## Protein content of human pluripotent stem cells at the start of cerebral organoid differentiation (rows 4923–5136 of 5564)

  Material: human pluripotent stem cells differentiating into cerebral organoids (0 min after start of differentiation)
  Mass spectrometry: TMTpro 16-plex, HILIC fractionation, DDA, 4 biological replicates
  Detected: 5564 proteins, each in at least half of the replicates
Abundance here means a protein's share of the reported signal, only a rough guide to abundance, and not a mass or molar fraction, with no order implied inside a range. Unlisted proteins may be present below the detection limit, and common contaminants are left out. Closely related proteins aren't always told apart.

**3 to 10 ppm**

  ACBD5
  ADAM17
  AFF4
  AFG2B
  AGPAT1
  AHI1
  APBB2
  ARFGEF3
  ARHGAP11A
  ARK2N
  ASF1B
  ATG12
  ATG13
  ATP7A
  AXIN2
  B3GAT3
  BAZ1A
  BET1L
  BLOC1S5
  BRCA2
  BRMS1
  C19orf25
  CADPS
  CANT1
  CASZ1
  CAT
  CCDC59
  CCNT1
  CDK16
  CENPQ
  CEP128
  CHTF8
  CHUK
  CIAO3
  CLCC1
  CLIC6
  CLK1
  CLK3
  CNOT11
  COG8
  COX14
  CPLX2/CPLX1
  CRIPT
  DAAM1
  DAGLB
  DDHD1
  DDX28
  DERPC
  DHX35
  DNAJB5
  DNMBP
  DPP6
  DTNA
  DUSP16
  EEF1AKMT1
  EEF1AKMT4-ECE2/EEF1AKMT4
  EEF2K
  EIF2AK3
  ELP6
  EPHB2
  EXT2
  FAM76A
  FARS2
  FBXO28
  FDX1
  FERRY3
  FIZ1
  FLVCR1
  FNIP1
  FSIP2
  GDE1
  GMEB2
  GNB1L
  GON4L
  GSE1
  GSTCD
  GTF2H4
  HAUS7
  HDAC9
  HEATR6
  HEPH
  HPS6
  HSPE1-MOB4
  IGFBP5
  INPP5B
  ITGA7
  JAG1
  JAGN1
  KAT6A
  KCNN2
  KCNN3
  KCTD10/KCTD13/TNFAIP1
  KCTD15
  KCTD3
  KIF7
  KMT2B
  KNL1
  LACTB
  LDLR
  LENG8
  LMCD1
  LMO7
  MACROD2
  MAPKAPK5
  MARCKSL1
  MAZ
  MCL1
  MCRS1
  MED23
  METTL15
  MINK1
  MOCS2
  MRPL52
  MSRB2
  NBDY
  NCOR1
  NEBL
  NHERF2
  NOP10
  NPM3
  NSMCE3
  NXT1
  OGFR
  OTUD7A
  PCYOX1L
  PEG10
  PI4KB
  PKD2
  PLBD1
  PLCD1
  PLEKHG3
  PLGRKT
  POLE4
  POLR1D
  POLR2L
  PPP3CB
  PREX2
  PRKCG
  PRR14L
  PSMC3IP
  PTGIS
  RAB31/RAB22A
  RAB3B
  RAF1
  RANBP10
  RAPH1
  RASAL2
  RBMX2
  RETREG2
  RIOK1
  RNF113A
  RNF5
  RTKN
  RUSF1
  SAP30BP
  SARM1
  SCARB1
  SCFD2
  SELENOM
  SESTD1
  SFXN5
  SIN3B
  SIPA1L1
  SLC5A6
  SMG9
  SMIM19
  SMTNL2
  SNTB1
  SNX18
  SNX30
  ST6GAL1
  STAM2
  STX1A
  TAPBP
  TCF12
  TCP11L1
  TFB2M
  TMED8
  TMEM192
  TOMM6
  TOPORS
  TOR1B
  TRMT11
  TRMT13
  TSC22D2
  TSPYL1
  TYW3
  UBAC1
  UBE3C
  UCK1
  UCKL1
  UNC13B
  UPP1
  USP25
  VAMP3
  VPS26C
  VPS8
  WRAP53
  WRNIP1
  XPO6
  YEATS2
  YY2
  ZFC3H1
  ZFTRAF1
  ZFYVE9
  ZMYM1
  ZNF121
  ZNF330
  ZNF362
  ZNF483
  ZNF618
  ZNF629
  ZNF644
  ZNF8